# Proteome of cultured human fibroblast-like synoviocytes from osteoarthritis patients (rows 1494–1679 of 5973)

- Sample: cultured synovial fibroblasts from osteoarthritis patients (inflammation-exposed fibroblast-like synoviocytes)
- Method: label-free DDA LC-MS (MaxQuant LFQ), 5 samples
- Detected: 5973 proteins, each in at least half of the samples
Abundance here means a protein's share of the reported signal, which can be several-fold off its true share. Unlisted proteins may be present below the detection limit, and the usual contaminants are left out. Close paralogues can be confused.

| gene | accession | name | abundance (ppm) | seen in |
| --- | --- | --- | --- | --- |
| SLC25A4 | P12235 | ADP/ATP translocase 1 | 83 | 5/5 |
| PYCR1 | P32322 | Pyrroline-5-carboxylate reductase 1, mitochondrial | 83 | 5/5 |
| NDUFA4 | O00483 | Cytochrome c oxidase subunit NDUFA4 | 83 | 5/5 |
| PTMS | P20962 | Parathymosin | 82 | 5/5 |
| EIF2A | Q9BY44 | Eukaryotic translation initiation factor 2A | 82 | 5/5 |
| ASAP3 | Q8TDY4 | Arf-GAP with SH3 domain, ANK repeat and PH domain-containing protein 3 | 82 | 5/5 |
| RPE | Q96AT9 | Ribulose-phosphate 3-epimerase | 82 | 5/5 |
| TUBG1 | P23258 | Tubulin gamma-1 chain | 82 | 5/5 |
| PDXDC1 | Q6P996 | Pyridoxal-dependent decarboxylase domain-containing protein 1 | 82 | 5/5 |
| ABCC1 | P33527 | Multidrug resistance-associated protein 1 | 82 | 5/5 |
| TXLNA | P40222 | Alpha-taxilin | 82 | 5/5 |
| SH3D19 | Q5HYK7 | SH3 domain-containing protein 19 | 82 | 5/5 |
| MMUT | P22033 | Methylmalonyl-CoA mutase, mitochondrial | 82 | 5/5 |
| GRB2 | P62993 | Growth factor receptor-bound protein 2 | 81 | 5/5 |
| DAD1 | P61803 | Dolichyl-diphosphooligosaccharide--protein glycosyltransferase subunit DAD1 | 81 | 5/5 |
| TNS3 | Q68CZ2 | Tensin-3 | 81 | 5/5 |
| RIC8A | Q9NPQ8 | Chaperone Ric-8A | 81 | 5/5 |
| KPNA1 | P52294 | Importin subunit alpha-5 | 81 | 5/5 |
| TARDBP | Q13148 | TAR DNA-binding protein 43 | 81 | 5/5 |
| PFKM | P08237 | ATP-dependent 6-phosphofructokinase, muscle type | 81 | 5/5 |
| WASHC4 | Q2M389 | WASH complex subunit 4 | 81 | 5/5 |
| EPS8L2 | Q9H6S3 | Epidermal growth factor receptor kinase substrate 8-like protein 2 | 81 | 5/5 |
| GGH | Q92820 | Gamma-glutamyl hydrolase | 81 | 5/5 |
| APOOL | Q6UXV4 | MICOS complex subunit MIC27 | 81 | 5/5 |
| LNPK | Q9C0E8 | Endoplasmic reticulum junction formation protein lunapark | 80 | 5/5 |
| SRSF7 | Q16629 | Serine/arginine-rich splicing factor 7 | 80 | 5/5 |
| VPS35L | Q7Z3J2 | VPS35 endosomal protein-sorting factor-like | 80 | 5/5 |
| HSBP1 | O75506 | Heat shock factor-binding protein 1 | 80 | 5/5 |
| NDUFA9 | Q16795 | NADH dehydrogenase [ubiquinone] 1 alpha subcomplex subunit 9, mitochondrial | 80 | 5/5 |
| CTBP1 | Q13363 | C-terminal-binding protein 1 | 80 | 5/5 |
| HECTD1 | Q9ULT8 | E3 ubiquitin-protein ligase HECTD1 | 80 | 5/5 |
| HIP1 | O00291 | Huntingtin-interacting protein 1 | 80 | 5/5 |
| SH3KBP1 | Q96B97 | SH3 domain-containing kinase-binding protein 1 | 80 | 5/5 |
| PPM1F | P49593 | Protein phosphatase 1F | 79 | 5/5 |
| VASP | P50552 | Vasodilator-stimulated phosphoprotein | 79 | 5/5 |
| CSNK2B | P67870 | Casein kinase II subunit beta | 79 | 5/5 |
| MAP1LC3B/MAP1LC3B2 | Q9GZQ8 | Microtubule-associated protein 1 light chain 3 beta | 79 | 5/5 |
| EIF1AX | P47813 | Eukaryotic translation initiation factor 1A, X-chromosomal | 79 | 5/5 |
| CSPG4 | Q6UVK1 | Chondroitin sulfate proteoglycan 4 | 79 | 5/5 |
| PPME1 | Q9Y570 | Protein phosphatase methylesterase 1 | 79 | 5/5 |
| KPNA4 | O00629 | Importin subunit alpha-3 | 79 | 5/5 |
| DEK | P35659 | Protein DEK | 79 | 5/5 |
| MAN2B2 | Q9Y2E5 | Epididymis-specific alpha-mannosidase | 79 | 5/5 |
| NIPSNAP3A | Q9UFN0 | Protein NipSnap homolog 3A | 79 | 5/5 |
| TMEM214 | Q6NUQ4 | Transmembrane protein 214 | 79 | 5/5 |
| YBX3 | P16989 | Y-box-binding protein 3 | 79 | 5/5 |
| NQO2 | P16083 | Ribosyldihydronicotinamide dehydrogenase [quinone] | 79 | 5/5 |
| ACIN1 | Q9UKV3 | Apoptotic chromatin condensation inducer in the nucleus | 79 | 5/5 |
| C11orf54 | Q9H0W9 | Ester hydrolase C11orf54 | 79 | 5/5 |
| SEC16A | O15027 | Protein transport protein Sec16A | 79 | 5/5 |
| COMP | P49747 | Cartilage oligomeric matrix protein | 79 | 5/5 |
| RRAS2 | P62070 | Ras-related protein R-Ras2 | 78 | 5/5 |
| STT3B | Q8TCJ2 | Dolichyl-diphosphooligosaccharide--protein glycosyltransferase subunit STT3B | 78 | 5/5 |
| ACADM | P11310 | Medium-chain specific acyl-CoA dehydrogenase, mitochondrial | 78 | 5/5 |
| CNGB3 | H0YAZ4 | Cyclic nucleotide gated channel subunit beta 3 | 78 | 5/5 |
| GNPDA2 | Q8TDQ7 | Glucosamine-6-phosphate deaminase 2 | 78 | 5/5 |
| MMS19 | Q96T76 | MMS19 nucleotide excision repair protein homolog | 77 | 5/5 |
| CNOT1 | A5YKK6 | CCR4-NOT transcription complex subunit 1 | 77 | 5/5 |
| MTHFD1L | Q6UB35 | Monofunctional C1-tetrahydrofolate synthase, mitochondrial | 77 | 5/5 |
| COPS6 | Q7L5N1 | COP9 signalosome complex subunit 6 | 77 | 5/5 |
| MAP2K1 | Q02750 | Dual specificity mitogen-activated protein kinase kinase 1 | 77 | 5/5 |
| RPL38 | P63173 | Large ribosomal subunit protein eL38 | 77 | 5/5 |
| CUL5 | Q93034 | Cullin-5 | 77 | 5/5 |
| KPNA6 | O60684 | Importin subunit alpha-7 | 77 | 5/5 |
| EHBP1 | Q8NDI1 | EH domain-binding protein 1 | 77 | 5/5 |
| ERC1 | Q8IUD2 | ELKS/Rab6-interacting/CAST family member 1 | 77 | 5/5 |
| SCAMP3 | O14828 | Secretory carrier-associated membrane protein 3 | 77 | 5/5 |
| MRPL17 | Q9NRX2 | Large ribosomal subunit protein bL17m | 76 | 5/5 |
| NACA | Q13765 | Nascent polypeptide-associated complex subunit alpha | 76 | 5/5 |
| RPL39P5/RPL39 | Q59GN2 | Putative ribosomal protein eL39-like 5 | 76 | 5/5 |
| STMN2 | Q93045 | Stathmin-2 | 76 | 5/5 |
| PRR14 | Q9BWN1 | Proline-rich protein 14 | 76 | 5/5 |
| FKBP4 | Q02790 | Peptidyl-prolyl cis-trans isomerase FKBP4 | 76 | 5/5 |
| EWSR1 | Q01844 | RNA-binding protein EWS | 76 | 5/5 |
| ADAR | P55265 | Double-stranded RNA-specific adenosine deaminase | 76 | 5/5 |
| DNASE2 | O00115 | Deoxyribonuclease-2-alpha | 76 | 5/5 |
| MAP7D1 | Q3KQU3 | MAP7 domain-containing protein 1 | 76 | 5/5 |
| RNF213 | Q63HN8 | E3 ubiquitin-protein ligase RNF213 | 76 | 5/5 |
| CPT1A | P50416 | Carnitine O-palmitoyltransferase 1, liver isoform | 76 | 5/5 |
| COPZ1 | P61923 | Coatomer subunit zeta-1 | 75 | 5/5 |
| XPO7 | Q9UIA9 | Exportin-7 | 75 | 5/5 |
| SNAP23 | O00161 | Synaptosomal-associated protein 23 | 75 | 5/5 |
| CACYBP | Q9HB71 | Calcyclin-binding protein | 75 | 5/5 |
| DNPH1 | O43598 | 5-hydroxymethyl-dUMP N-hydrolase | 75 | 5/5 |
| HOOK3 | Q86VS8 | Protein Hook homolog 3 | 75 | 5/5 |
| TRAP1 | Q12931 | Heat shock protein 75 kDa, mitochondrial | 75 | 5/5 |
| FXR1 | P51114 | RNA-binding protein FXR1 | 75 | 5/5 |
| PPP5C | P53041 | Serine/threonine-protein phosphatase 5 | 75 | 5/5 |
| SKIC8 | Q9GZS3 | Superkiller complex protein 8 | 75 | 5/5 |
| SNTB1 | Q13884 | Beta-1-syntrophin | 75 | 5/5 |
| ATPAF1 | Q5TC12 | ATP synthase mitochondrial F1 complex assembly factor 1 | 75 | 5/5 |
| GRSF1 | Q12849 | G-rich sequence factor 1 | 75 | 5/5 |
| PDLIM1 | O00151 | PDZ and LIM domain protein 1 | 75 | 4/5 |
| LYPLA2 | O95372 | Acyl-protein thioesterase 2 | 75 | 5/5 |
| NUDT21 | O43809 | Cleavage and polyadenylation specificity factor subunit 5 | 75 | 5/5 |
| AIMP2 | Q13155 | Aminoacyl tRNA synthase complex-interacting multifunctional protein 2 | 74 | 5/5 |
| GFM1 | Q96RP9 | Elongation factor G, mitochondrial | 74 | 5/5 |
| RTCA | O00442 | RNA 3'-terminal phosphate cyclase | 74 | 5/5 |
| DTYMK | P23919 | Thymidylate kinase | 74 | 5/5 |
| KYAT3 | Q6YP21 | Kynurenine--oxoglutarate transaminase 3 | 74 | 5/5 |
| EIF2AK2 | P19525 | Interferon-induced, double-stranded RNA-activated protein kinase | 74 | 5/5 |
| NUP133 | Q8WUM0 | Nuclear pore complex protein Nup133 | 74 | 5/5 |
| TNFAIP8 | O95379 | Tumor necrosis factor alpha-induced protein 8 | 74 | 5/5 |
| ALPL | P05186 | Alkaline phosphatase, tissue-nonspecific isozyme | 74 | 5/5 |
| ABI1 | Q8IZP0 | Abl interactor 1 | 74 | 5/5 |
| WASHC2C | Q9Y4E1 | WASH complex subunit 2C | 74 | 5/5 |
| SF3A3 | Q12874 | Splicing factor 3A subunit 3 | 73 | 5/5 |
| ABHD10 | Q9NUJ1 | Palmitoyl-protein thioesterase ABHD10, mitochondrial | 73 | 5/5 |
| SEC24B | O95487 | Protein transport protein Sec24B | 73 | 5/5 |
| NEK7 | Q8TDX7 | Serine/threonine-protein kinase Nek7 | 73 | 5/5 |
| TM9SF2 | Q99805 | Transmembrane 9 superfamily member 2 | 73 | 5/5 |
| CNBP | P62633 | CCHC-type zinc finger nucleic acid binding protein | 73 | 5/5 |
| SRP14 | P37108 | Signal recognition particle 14 kDa protein | 73 | 5/5 |
| DIAPH2 | O60879 | Protein diaphanous homolog 2 | 73 | 5/5 |
| NUP214 | P35658 | Nuclear pore complex protein Nup214 | 73 | 5/5 |
| ECH1 | Q13011 | Delta(3,5)-Delta(2,4)-dienoyl-CoA isomerase, mitochondrial | 73 | 5/5 |
| TMED2 | Q15363 | Transmembrane emp24 domain-containing protein 2 | 73 | 5/5 |
| MYBBP1A | Q9BQG0 | Myb-binding protein 1A | 73 | 5/5 |
| FLOT1 | O75955 | Flotillin-1 | 73 | 5/5 |
| CDC42EP4 | Q9H3Q1 | Cdc42 effector protein 4 | 73 | 5/5 |
| PSME3IP1 | Q9GZU8 | PSME3-interacting protein | 73 | 5/5 |
| UNC45A | Q9H3U1 | Protein unc-45 homolog A | 73 | 5/5 |
| HMGCL | P35914 | Hydroxymethylglutaryl-CoA lyase, mitochondrial | 73 | 5/5 |
| TP53I11 | E9PIK4 | Tumor protein p53-inducible protein 11 | 72 | 5/5 |
| FAM162A | Q96A26 | Protein FAM162A | 72 | 5/5 |
| FKBP11 | Q9NYL4 | Peptidyl-prolyl cis-trans isomerase FKBP11 | 72 | 5/5 |
| CPOX | P36551 | Oxygen-dependent coproporphyrinogen-III oxidase, mitochondrial | 72 | 5/5 |
| EIF1 | P41567 | Eukaryotic translation initiation factor 1 | 72 | 5/5 |
| ADPRS | Q9NX46 | ADP-ribosylhydrolase ARH3 | 72 | 5/5 |
| BPNT1 | O95861 | 3'(2'),5'-bisphosphate nucleotidase 1 | 72 | 5/5 |
| TMPO | P42166 | Lamina-associated polypeptide 2, isoform alpha | 72 | 5/5 |
| ITGA11 | Q9UKX5 | Integrin alpha-11 | 72 | 5/5 |
| EDC4 | Q6P2E9 | Enhancer of mRNA-decapping protein 4 | 72 | 5/5 |
| DNAJB1 | P25685 | DnaJ homolog subfamily B member 1 | 72 | 5/5 |
| STK24 | Q9Y6E0 | Serine/threonine-protein kinase 24 | 71 | 5/5 |
| PTMA | P06454 | Prothymosin alpha | 71 | 5/5 |
| NPTN | Q9Y639 | Neuroplastin | 71 | 5/5 |
| DYNLL1 | P63167 | Dynein light chain 1, cytoplasmic | 71 | 5/5 |
| RALB | P11234 | Ras-related protein Ral-B | 71 | 5/5 |
| AP1M1 | Q9BXS5 | AP-1 complex subunit mu-1 | 71 | 5/5 |
| PLPBP | O94903 | Pyridoxal phosphate homeostasis protein | 71 | 5/5 |
| NDUFB10 | O96000 | NADH dehydrogenase [ubiquinone] 1 beta subcomplex subunit 10 | 71 | 5/5 |
| KRAS | P01116 | GTPase KRas | 71 | 5/5 |
| NEDD8-MDP1 | E9PL57 | Magnesium-dependent phosphatase 1 | 71 | 5/5 |
| PFDN2 | Q9UHV9 | Prefoldin subunit 2 | 71 | 5/5 |
| DNAJC10 | Q8IXB1 | DnaJ homolog subfamily C member 10 | 71 | 5/5 |
| NBAS | A2RRP1 | NBAS subunit of NRZ tethering complex | 71 | 5/5 |
| LOX | P28300 | Protein-lysine 6-oxidase | 71 | 5/5 |
| PSMF1 | Q92530 | Proteasome inhibitor PI31 subunit | 70 | 5/5 |
| PSPC1 | Q8WXF1 | Paraspeckle component 1 | 70 | 5/5 |
| RCC1 | P18754 | Regulator of chromosome condensation | 70 | 5/5 |
| GPS1 | Q13098 | COP9 signalosome complex subunit 1 | 70 | 5/5 |
| CAP2 | P40123 | Adenylyl cyclase-associated protein 2 | 70 | 5/5 |
| CACNA2D1 | P54289 | Voltage-dependent calcium channel subunit alpha-2/delta-1 | 70 | 5/5 |
| LRRFIP1 | Q32MZ4 | Leucine-rich repeat flightless-interacting protein 1 | 70 | 5/5 |
| CCDC22 | O60826 | Coiled-coil domain-containing protein 22 | 70 | 5/5 |
| PTX3 | P26022 | Pentraxin-related protein PTX3 | 70 | 5/5 |
| GUSB | P08236 | Beta-glucuronidase | 70 | 5/5 |
| TIPRL | O75663 | TIP41-like protein | 70 | 5/5 |
| LIN7C | Q9NUP9 | Protein lin-7 homolog C | 70 | 5/5 |
| HAGH | Q16775 | Hydroxyacylglutathione hydrolase, mitochondrial | 70 | 5/5 |
| DENR | O43583 | Density-regulated protein | 70 | 5/5 |
| SLC44A1 | Q8WWI5 | Choline transporter-like protein 1 | 70 | 5/5 |
| CIRBP | Q14011 | Cold-inducible RNA-binding protein | 69 | 5/5 |
| NT5C | Q8TCD5 | 5'(3')-deoxyribonucleotidase, cytosolic type | 69 | 5/5 |
| RPS27 | P42677 | Small ribosomal subunit protein eS27 | 69 | 5/5 |
| SRRT | Q9BXP5 | Serrate RNA effector molecule homolog | 69 | 5/5 |
| SMPD1 | P17405 | Sphingomyelin phosphodiesterase | 69 | 5/5 |
| ATP2B1 | P20020 | Plasma membrane calcium-transporting ATPase 1 | 69 | 5/5 |
| FAM98B | Q52LJ0 | Protein FAM98B | 69 | 5/5 |
| TBCE | Q15813 | Tubulin-specific chaperone E | 69 | 5/5 |
| HBS1L | Q9Y450 | HBS1-like protein | 69 | 5/5 |
| CD276 | Q5ZPR3 | CD276 antigen | 69 | 5/5 |
| CD63 | P08962 | CD63 antigen | 69 | 5/5 |
| PURA | Q00577 | Transcriptional activator protein Pur-alpha | 69 | 5/5 |
| YKT6 | O15498 | Synaptobrevin homolog YKT6 | 69 | 5/5 |
| CBX3 | Q13185 | Chromobox protein homolog 3 | 69 | 5/5 |
| UBXN1 | Q04323 | UBX domain-containing protein 1 | 69 | 5/5 |
| HMGA1 | P17096 | High mobility group protein HMG-I/HMG-Y | 69 | 5/5 |
| UAP1 | Q16222 | UDP-N-acetylhexosamine pyrophosphorylase | 68 | 5/5 |
| EIF3J | O75822 | Eukaryotic translation initiation factor 3 subunit J | 68 | 5/5 |
| SSR4 | P51571 | Translocon-associated protein subunit delta | 68 | 5/5 |
| RPS6KA3 | P51812 | Ribosomal protein S6 kinase alpha-3 | 68 | 5/5 |
| PPP2R2A | P63151 | Serine/threonine-protein phosphatase 2A 55 kDa regulatory subunit B alpha isoform | 68 | 5/5 |
| UMPS | P11172 | Uridine 5'-monophosphate synthase | 68 | 5/5 |
| MFF | Q9GZY8 | Mitochondrial fission factor | 68 | 5/5 |